# Proteins co-purifying with FLAG-tagged DPPA3 (STELLA) from crosslinked mouse embryonic stem cells

DPPA3, also called STELLA or PGC7, is a small protein of naïve pluripotent cells and the germline. It is thought to drive genome-wide passive DNA demethylation by binding UHRF1 and displacing it from chromatin, which keeps the maintenance methyltransferase DNMT1 from being recruited. Here FLAG-tagged DPPA3 was expressed from a doxycycline-inducible construct in mouse embryonic stem cells, and the cells were crosslinked with formaldehyde and lysed. Anti-FLAG immunoprecipitates were then compared with control IgG immunoprecipitates from the same lysates.

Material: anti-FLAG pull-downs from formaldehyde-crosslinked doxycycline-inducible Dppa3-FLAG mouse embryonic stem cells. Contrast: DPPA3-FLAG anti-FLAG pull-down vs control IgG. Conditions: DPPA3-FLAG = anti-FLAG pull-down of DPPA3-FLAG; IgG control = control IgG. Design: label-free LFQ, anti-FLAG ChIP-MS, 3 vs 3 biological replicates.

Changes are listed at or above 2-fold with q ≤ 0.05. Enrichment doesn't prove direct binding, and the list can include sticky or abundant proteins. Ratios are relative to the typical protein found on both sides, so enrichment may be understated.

Of 301 proteins tested, 42 were enriched.

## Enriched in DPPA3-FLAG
Dppa3: 670-fold, 3/3 agree, q=1e-06; Uhrf1: 90-fold, 3/3 agree, q=0.003; Ipo5: 59-fold, 3/3 agree, q=0.005; Nap1l1: 25-fold, 3/3 agree, q=0.0003; Pgk1: 13-fold, 3/3 agree, q=0.0004; Kpna2: 9.1-fold, 3/3 agree, q=0.02; Tln1: 6.7-fold, 3/3 agree, q=0.01; Tubb4b: 6.6-fold, 3/3 agree, q=0.005; Dnajc7: 5.1-fold, 3/3 agree, q=0.003; Gnl2: 4.8-fold, 3/3 agree, q=0.005; Sumo2: 4.5-fold, 3/3 agree, q=0.005; Fasn: 4.3-fold, 3/3 agree, q=0.005; Hk2: 4.2-fold, 3/3 agree, q=0.003.
Asns: 4.2-fold, 3/3 agree, q=0.005; Cdk1: 4.1-fold, 3/3 agree, q=0.003; Rps25: 4.1-fold, 3/3 agree, q=0.02; Mif: 3.8-fold, 3/3 agree, q=0.009; Top2a: 3.6-fold, 3/3 agree, q=0.02; Fkbp4: 3.6-fold, 3/3 agree, q=0.04; Nap1l4: 3.4-fold, 3/3 agree, q=0.03; Pgd: 3.4-fold, 3/3 agree, q=0.005; Pcbp2: 3.4-fold, 3/3 agree, q=0.02; Rpl36a: 3.1-fold, 3/3 agree, q=0.01; Prmt1: 3-fold, 3/3 agree, q=0.02; Cct4: 2.7-fold, 3/3 agree, q=0.02; Dnaja2: 2.6-fold, 3/3 agree, q=0.02.
Lars: 2.5-fold, 3/3 agree, q=0.02; Rbbp7: 2.5-fold, 3/3 agree, q=0.02; Tubb5: 2.5-fold, 3/3 agree, q=0.05; Zfp57: 2.5-fold, 3/3 agree, q=0.03; Nedd4: 2.4-fold, 3/3 agree, q=0.03; Abcf2: 2.4-fold, 3/3 agree, q=0.01; Usp5: 2.3-fold, 3/3 agree, q=0.02; Sbds: 2.2-fold, 3/3 agree, q=0.02; Rars: 2.2-fold, 3/3 agree, q=0.03; Ranbp1: 2.2-fold, 3/3 agree, q=0.02; Lin28a: 2.2-fold, 3/3 agree, q=0.04; Gart: 2.1-fold, 3/3 agree, q=0.03; Gnai2: 2.1-fold, 3/3 agree, q=0.03.
Kpna3: 2.1-fold, 3/3 agree, q=0.05; Eprs: 2-fold, 3/3 agree, q=0.03; Lasp1: 2-fold, 3/3 agree, q=0.05.

After the bait itself, UHRF1 is the most strongly enriched partner, together with the nuclear import receptors importin-5 and importin subunit alpha-1 and the histone chaperones NAP1L1 and NAP1L4, consistent with a role for DPPA3 in where UHRF1 resides in the cell. Crosslinking before lysis captures indirect and complex-level associations as well as direct binders, so abundant cytoplasmic proteins such as glycolytic enzymes and tubulins may ride along. The source table listed only proteins already judged enriched over IgG, and DPPA3 was expressed from an inducible transgene, not at its endogenous level.